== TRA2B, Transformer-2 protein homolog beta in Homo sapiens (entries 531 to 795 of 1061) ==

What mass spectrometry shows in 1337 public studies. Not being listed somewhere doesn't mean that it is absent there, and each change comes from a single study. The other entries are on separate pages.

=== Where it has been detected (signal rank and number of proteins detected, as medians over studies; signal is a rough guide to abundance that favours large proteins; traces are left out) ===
- testicular peritubular cells — rank 920 of 2600 (2 studies, 760 to 1100)
- colorectal cancer organoids — rank 1400 of 6200 (3 studies, 600 to 1500)
- iPSC-derived neural cells — rank 1700 of 8300 (1 study)
- mature scar — rank 690 of 1400 (1 study)
- lung — rank 1200 of 4000 (8 studies, middle half 910 to 1400)
- naive pluripotent stem cells — rank 1200 of 4300 (1 study)
- spleen — rank 1000 of 3200 (1 study)
- SiHa cells — rank 700 of 1400 (1 study)
- lung alveoli — rank 760 of 1700 (1 study)
- ovarian carcinoma — rank 1200 of 4400 (1 study)
- monocytes (Homo sapiens with Zika virus) — rank 980 of 2800 (1 study)
- 451Lu cells — rank 1200 of 4000 (1 study)
- Hs 766T cells — rank 910 of 2400 (2 studies, 610 to 1200)
- glioblastoma tumor — rank 1000 of 3100 (1 study)
- NCI-H1650 cells — rank 1100 of 3300 (1 study)
- lung adenocarcinoma — rank 1300 of 4800 (2 studies, 700 to 1900)
- mesenchymal stem cells — rank 1300 of 4800 (4 studies, 700 to 2700)
- fibroblasts — rank 1400 of 5700 (6 studies, 760 to 2200)
- HLE-B3 cells — rank 1300 of 4600 (1 study)
- 1321N1 cells — rank 2000 of 11000 (1 study)
- Flp-In T-REx 293 cells — rank 1700 of 8300 (1 study)
- HEK293T cells (Homo sapiens with Human immunodeficiency virus 1) — rank 570 of 890 (1 study)
- SUM159PT cells — rank 1400 of 5600 (6 studies, 480 to 1900)
- Hep3B2.1-7 cells — rank 1600 of 6600 (1 study)
- synovial fibroblasts — rank 1200 of 4100 (2 studies, 380 to 2100)
- Burkitt lymphoma tumor — rank 1300 of 4900 (1 study)
- terminal ileum — rank 750 of 1500 (1 study)
- H4 cells — rank 1400 of 5100 (1 study)
- stratum corneum — rank 1100 of 3500 (1 study)
- gingiva — rank 730 of 1400 (1 study)
- lung tumor — rank 1200 of 4100 (4 studies, 1100 to 1900)
- low-density neutrophils — rank 1100 of 3200 (1 study)
- iPSC-derived astrocytes (Homo sapiens with JC polyomavirus) — rank 1700 of 7600 (1 study)
- epidermis of skin equivalent — rank 1200 of 3700 (1 study)
- cardiac fibroblasts — rank 1100 of 3200 (2 studies, 990 to 1200)
- OE19 cells — rank 1100 of 3200 (1 study)
- AsPC-1 cells — rank 1200 of 4000 (3 studies, 950 to 2000)
- DKFZ-BT40 cells — rank 1500 of 5600 (1 study)
- KM12 cells — rank 1500 of 5500 (2 studies, 360 to 2600)
- dermal fibroblasts — rank 1500 of 5700 (9 studies, middle half 1000 to 1600)
- endothelial cells — rank 1300 of 4300 (1 study)
- epithelium overlying fibroblastic foci — rank 990 of 2500 (1 study)
- monocyte-derived dendritic cells — rank 910 of 2100 (1 study)
- pancreas — rank 1200 of 3600 (6 studies, 170 to 1400)
- epidermis — rank 980 of 2400 (2 studies, 870 to 1100)
- NUGC cells — rank 940 of 2200 (1 study)
- pelvis bone marrow — rank 1500 of 5500 (1 study)
- carotid atherosclerotic plaque — rank 1300 of 4400 (1 study)
- alveolar type 2 epithelial cells — rank 1000 of 2600 (1 study)
- DKFZ-BT66 cells — rank 1500 of 5700 (1 study)
- KGN cells — rank 1300 of 4100 (3 studies, 1200 to 1400)
- C-33 A cells — rank 750 of 1400 (1 study)
- MDA-MB-436 cells — rank 820 of 1600 (1 study)
- HGEK-16 gingival keratinocytes — rank 1100 of 3100 (1 study)
- mitral valve — rank 1100 of 3000 (1 study)
- MKN cells — rank 980 of 2200 (1 study)
- intestine — rank 1100 of 2600 (1 study)
- HD-MB03 cells — rank 1400 of 4300 (2 studies, 460 to 2300)
- pancreatic stellate cells — rank 1400 of 4200 (1 study)
- podocytes — rank 1100 of 2900 (1 study)
- UMRC-2 cells — rank 1000 of 2400 (1 study)
- adrenal gland — rank 1700 of 6300 (3 studies, 1400 to 1900)
- pancreatic stroma — rank 1500 of 5300 (1 study)
- colon — rank 1400 of 4400 (7 studies, 220 to 2900)
- trophoblast stem cells — rank 1500 of 5200 (2 studies, 1300 to 1800)
- trigeminal ganglion — rank 1000 of 2300 (1 study)
- 2-cell embryo — rank 1700 of 6100 (1 study)
- colon mucosa — rank 1300 of 3700 (4 studies, 1200 to 2700)
- RPE1 cells — rank 1200 of 3000 (5 studies, 530 to 2700)
- olfactory neuroepithelial cells — rank 1200 of 2900 (1 study)
- PL45 cells — rank 1100 of 2500 (1 study)
- NB1 cells — rank 2000 of 8300 (2 studies, 290 to 3700)
- heart — rank 1400 of 4200 (3 studies, 1200 to 1900)
- WI-38 cells — rank 1100 of 2500 (1 study)
- colorectal adenoma — rank 1600 of 5200 (2 studies, 830 to 2300)
- lung microvascular endothelial cells — rank 1500 of 4600 (1 study)
- blood neutrophils — rank 1400 of 4000 (6 studies, 910 to 2200)
- hepatic stellate cells — rank 1700 of 6400 (1 study)
- NP/inner annulus fibrosus — rank 690 of 990 (1 study)
- placenta barrier model — rank 1800 of 7000 (1 study)
- teratoma — rank 1300 of 3400 (1 study)
- testis — rank 1400 of 3900 (2 studies, 590 to 2100)
- VL-17A cells — rank 1700 of 6100 (1 study)
- osteoblasts — rank 1900 of 7100 (1 study)
- myocardium — rank 1700 of 6000 (1 study)
- urothelial tumor cells — rank 1300 of 3700 (1 study)
- SaOS-2 cells — rank 1600 of 5400 (2 studies, 160 to 3100)
- HGEK-16 gingival keratinocytes (Homo sapiens with Aggregatibacter aphrophilus) — rank 1300 of 3300 (1 study)
- SU-DIPGXIII cells — rank 1100 of 2600 (1 study)
- internal thoracic artery endothelial cells — rank 1200 of 3000 (1 study)
- breast — rank 1100 of 2600 (5 studies, 570 to 1800)
- A1847 cells — rank 1500 of 4400 (1 study)
- skeletal muscle — rank 1400 of 4200 (5 studies, 890 to 2400)
- SW1990 cells — rank 1900 of 7000 (1 study)
- tubulointerstitium — rank 800 of 1300 (1 study)
- primary hepatocytes — rank 1600 of 5400 (2 studies, 1300 to 2000)
- thyroid gland — rank 1400 of 4100 (2 studies, 780 to 2100)
- Huh7 cells (Homo sapiens with SARS coronavirus) — rank 1800 of 6500 (1 study)
- melanoma — rank 1900 of 7300 (3 studies, 520 to 3500)
- iPSC-derived retinal pigment epithelium — rank 2000 of 7600 (1 study)
- OVSAHO cells — rank 1600 of 5000 (1 study)
- stem cell-derived cardiomyocyte aggregates — rank 1400 of 4000 (1 study)
- KBM-7 cells — rank 2000 of 7500 (1 study)
- cerebellum — rank 1400 of 3700 (4 studies, 770 to 2000)
- HPDE cells — rank 1200 of 2500 (1 study)
- HFFF-TERT fibroblasts (Homo sapiens with Human betaherpesvirus 5) — rank 1900 of 7000 (2 studies, 1600 to 2300)
- A549 cells (Homo sapiens with Severe acute respiratory syndrome coronavirus 2) — rank 1500 of 4100 (4 studies, 470 to 2000)
- foreskin fibroblasts — rank 1300 of 3000 (3 studies, 1200 to 1300)
- prostate tumor xenograft — rank 910 of 1500 (1 study)
- tumor pericytes — rank 1800 of 5600 (1 study)
- UPMD2 cells — rank 1300 of 3200 (1 study)
- IGROV1 cells — rank 1700 of 5200 (1 study)
- glioblastoma primary cells — rank 1300 of 3200 (1 study)
- 1BR3-hTERT cells — rank 2000 of 7400 (1 study)
- subcutaneous adipose tissue — rank 1600 of 4800 (2 studies, 1100 to 2200)
- HFE cells — rank 970 of 1700 (1 study)
- differentiated neurons — rank 1300 of 3200 (1 study)
- ReN-derived astrocytes — rank 1100 of 2300 (1 study)
- intestinal epithelial cell monolayers — rank 1800 of 5500 (1 study)
- skull bone marrow — rank 1600 of 4300 (1 study)
- HPAC cells — rank 1200 of 2400 (3 studies, 490 to 1800)
- skin — rank 1400 of 3400 (7 studies, 650 to 3200)
- ACH-3P cells — rank 1200 of 2600 (1 study)
- colorectal tumor — rank 1500 of 4000 (5 studies, 700 to 1800)
- placenta — rank 970 of 1600 (3 studies, 900 to 1100)
- iPSC-derived cardiomyocyte differentiation culture — rank 1600 of 4400 (1 study)
- LM3 cells — rank 1800 of 5300 (1 study)
- HCC1937 cells — rank 1600 of 4100 (1 study)
- ES-2 cells — rank 1700 of 4800 (1 study)
- bone marrow mesenchymal stromal cells — rank 1700 of 4800 (2 studies, 1400 to 2000)
- vertebra bone marrow — rank 1800 of 5400 (1 study)
- cultured breast cell line — rank 2000 of 6900 (1 study)
- BEAS-2B cells — rank 1800 of 5100 (2 studies, 510 to 3000)
- Panc 10.05 cells — rank 1800 of 5500 (1 study)
- HGEK-16 gingival keratinocytes (Homo sapiens with Aggregatibacter aphrophilus with Aggregatibacter actinomycetemcomitans) — rank 1400 of 3300 (1 study)
- femoral artery — rank 1500 of 3600 (1 study)
- adipose tissue mast cells — rank 1300 of 3000 (1 study)
- esophageal epithelium — rank 1200 of 2500 (1 study)
- H4 neuroglioma cells — rank 1500 of 3500 (1 study)
- interventricular septum — rank 1800 of 5400 (1 study)
- white matter — rank 1800 of 5200 (2 studies, 1700 to 1900)
- right atrial appendage — rank 1600 of 3900 (1 study)
- fibroblastic foci — rank 1100 of 2000 (2 studies, 570 to 1700)
- MCF7-TR cells — rank 1400 of 3100 (1 study)
- cancer cell lines — rank 2100 of 6900 (2 studies, 340 to 3800)
- gastric tumor tissue — rank 970 of 1500 (1 study)
- thoracic aorta — rank 2100 of 6800 (1 study)
- urothelial tumoroids — rank 1500 of 3800 (1 study)
- tumor interstitial fluid — rank 1200 of 2200 (1 study)
- Patu-T cells — rank 1300 of 2800 (1 study)
- dermal microvascular endothelial cells — rank 2100 of 6700 (2 studies, 2000 to 2100)
- fibroblasts (Homo sapiens with Murine respirovirus) — rank 2200 of 7300 (1 study)
- decidua — rank 1100 of 1900 (1 study)
- cholangiocytes — rank 2200 of 7500 (1 study)
- CHME3 cells — rank 1600 of 3800 (1 study)
- kidney tubules — rank 1800 of 5000 (1 study)
- myospheres — rank 1300 of 2500 (1 study)
- OMM2.5 cells — rank 1500 of 3400 (1 study)
- NCI-H1568 cells — rank 2200 of 7200 (1 study)
- ERα-CALUX cells — rank 1800 of 4700 (1 study)
- renal proximal tubular epithelial cells (Homo sapiens with BK polyomavirus) — rank 2300 of 7500 (1 study)
- hepatocyte spheroids — rank 1500 of 3200 (3 studies, 1300 to 2300)
- luminal progenitor cells — rank 2000 of 5800 (1 study)
- pancreatic tumor epithelium — rank 1500 of 3200 (1 study)
- meibomian gland carcinoma cells — rank 1600 of 3800 (1 study)
- fibroblasts (Homo sapiens with human cytomegalovirus) — rank 2200 of 6600 (1 study)
- HEK293A cells — rank 1800 of 4400 (1 study)
- bronchoalveolar lavage fluid — rank 1800 of 4600 (1 study)
- SUIT-2.028 cells — rank 1100 of 1700 (1 study)
- HGEK-16 gingival keratinocytes (Homo sapiens with Aggregatibacter actinomycetemcomitans) — rank 1500 of 3300 (1 study)
- muscle-tendon tissue — rank 1500 of 3000 (1 study)
- glomerulus — rank 1200 of 1900 (3 studies, 800 to 1500)
- anterior lens capsule — rank 2000 of 5500 (1 study)
- olfactory bulb — rank 1500 of 3000 (2 studies, 1200 to 1800)
- LNCaP AI cells — rank 2200 of 6700 (1 study)
- THP-1 cells (Homo sapiens with Mycobacterium marinum) — rank 1500 of 3100 (1 study)
- renal proximal tubular epithelial cells — rank 2400 of 7500 (1 study)
- 3D bone model — rank 1600 of 3300 (1 study)
- KURAMOCHI cells — rank 2000 of 5100 (1 study)
- iPSC-derived neuronal cells — rank 2400 of 7600 (1 study)
- uterine fluid — rank 1400 of 2400 (1 study)
- visceral adipose tissue — rank 1100 of 1600 (1 study)
- NIH:OVCAR-3 cells — rank 1900 of 4900 (1 study)
- aortic smooth muscle cells — rank 2000 of 5300 (1 study)
- dermis — rank 1400 of 2500 (2 studies, 1200 to 1600)
- HBEC3-KT cells — rank 1900 of 4600 (1 study)
- patient-derived tumoroids — rank 2300 of 6600 (1 study)
- temporal cortex — rank 2100 of 5300 (1 study)
- paraganglioma — rank 1700 of 3500 (1 study)
- heart left ventricle — rank 2100 of 5600 (2 studies, 1600 to 2700)
- lentoid bodies — rank 2700 of 8700 (1 study)
- hepatocytes — rank 1900 of 4300 (6 studies, 1300 to 2500)
- urothelial cells (Homo sapiens with BK polyomavirus) — rank 2500 of 7500 (1 study)
- RC-K8 cells — rank 2500 of 7800 (1 study)
- melanoma tumor — rank 1500 of 2700 (1 study)
- MDA-MB-231-LM2 cells — rank 2200 of 5600 (1 study)
- cytotrophoblast progenitor cells — rank 1600 of 2900 (1 study)
- SNU-423 cells — rank 2400 of 6600 (1 study)
- kidney — rank 1800 of 3900 (5 studies, 440 to 3300)
- urothelial cells — rank 2500 of 7500 (1 study)
- kidney tubulointerstitium — rank 2400 of 6800 (1 study)
- Huh-7 Lunet cells — rank 1500 of 2700 (1 study)
- HepaRG cells — rank 1400 of 2400 (1 study)
- neutrophils — rank 1600 of 3100 (4 studies, 1100 to 1700)
- kidney cortex — rank 1800 of 3600 (2 studies, 570 to 3000)
- cerebral cortex — rank 2200 of 5500 (5 studies, 220 to 2300)
- ileum — rank 1800 of 3500 (1 study)
- HFFF-TERT fibroblasts (Homo sapiens with human cytomegalovirus) — rank 2300 of 5800 (1 study)
- THP-1 macrophages (Homo sapiens with Vaccinia virus) — rank 2600 of 7200 (1 study)
- macrophages — rank 1800 of 3600 (2 studies, 1400 to 2300)
- exocrine pancreas parenchyma — rank 1500 of 2500 (1 study)
- 92-1 cells — rank 1700 of 2900 (1 study)
- skeletal muscle fibers — rank 1500 of 2400 (1 study)
- occipital cortex — rank 1900 of 3800 (1 study)
- OCI-Ly1 cells — rank 2800 of 7900 (1 study)
- MCF7 and T47D cells — rank 2700 of 7400 (1 study)
- SiHa cells (Homo sapiens with Human papillomavirus type 16) — rank 2000 of 3900 (1 study)
- brainstem — rank 2000 of 4000 (1 study)
- tumor — rank 2600 of 6200 (1 study)
- infrarenal aorta — rank 1600 of 2300 (1 study)
- liver — rank 2300 of 4800 (18 studies, middle half 1600 to 2600)
- adrenal medulla — rank 1600 of 2400 (1 study)
- blastocyst — rank 2600 of 5800 (1 study)
- brown adipocytes — rank 1900 of 3100 (1 study)
- meninges — rank 1900 of 3100 (1 study)
- rectal cancer — rank 2100 of 4000 (1 study)
- right atrium — rank 2500 of 5200 (2 studies, 2300 to 2700)
- substantia nigra — rank 2500 of 5200 (1 study)
- prefrontal cortex — rank 3100 of 8500 (1 study)
- left ventricle — rank 2500 of 5600 (4 studies, 1300 to 3200)
- SNU-C5 cells (Homo sapiens with Escherichia coli) — rank 3200 of 9100 (1 study)
- Huh7 cells (Homo sapiens with MERS coronavirus) — rank 2800 of 6900 (1 study)
- HCCLM3 cells — rank 2700 of 5800 (1 study)
- mammary epithelial and breast cancer cell lines — rank 2300 of 4300 (1 study)
- JHOC-5 cells — rank 2900 of 6900 (2 studies, 1900 to 3900)
- CaOV3 cells — rank 2500 of 5000 (1 study)
- premotor cortex — rank 2100 of 3700 (1 study)
- SNU-C5 cells — rank 3200 of 8000 (1 study)
- NCI-H929 cells — rank 3400 of 8500 (1 study)
- UPMM3 cells — rank 2100 of 3200 (1 study)
- soleus muscle — rank 2500 of 4700 (2 studies, 2100 to 3000)
- GSC456 glioblastoma stem cells — rank 3100 of 7000 (1 study)
- liver spheroids — rank 2900 of 5900 (1 study)
- K029A cells — rank 3100 of 6600 (1 study)
- cancer-associated fibroblasts — rank 3100 of 6700 (2 studies, 2000 to 4200)
- left atrium — rank 2800 of 5300 (1 study)
- EA.hy926 cells — rank 3500 of 7900 (2 studies, 740 to 6300)
- MRC-5 cells (Homo sapiens with Simian adenovirus Y25 with Severe acute respiratory syndrome coronavirus 2) — rank 3100 of 5900 (1 study)
- MRC-5 cells — rank 3100 of 5900 (1 study)
- JJN-3 cells — rank 3700 of 8400 (1 study)
- pleura — rank 3000 of 5500 (1 study)
- nasal mucosa — rank 2600 of 4000 (1 study)
- A549 cells (Homo sapiens with Simian adenovirus Y25 with Severe acute respiratory syndrome coronavirus 2) — rank 3300 of 6400 (1 study)
- parietal cortex — rank 2500 of 3700 (1 study)
- temporal lobe — rank 2600 of 3800 (1 study)
- cervical squamous cell carcinoma cells — rank 3400 of 6300 (1 study)
- entorhinal cortex — rank 3100 of 4800 (1 study)
- mesangial cells — rank 3700 of 6800 (1 study)
- sperm — rank 3600 of 6300 (2 studies, 2400 to 4900)
- HaCaT cells (Homo sapiens with Human alphaherpesvirus 1) — rank 3500 of 5800 (1 study)
- differentiated neural progenitor cells — rank 3600 of 5900 (1 study)
- ovarian clear cell carcinoma cells — rank 3800 of 6100 (1 study)
- synovial membrane — rank 4100 of 7000 (1 study)

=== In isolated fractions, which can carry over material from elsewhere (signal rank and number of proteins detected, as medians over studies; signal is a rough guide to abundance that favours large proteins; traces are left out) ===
- HEK293F cells, nucleus — rank 46 of 5100 (1 study)
- MDA-MB-231 cells, nucleus — rank 51 of 4600 (1 study)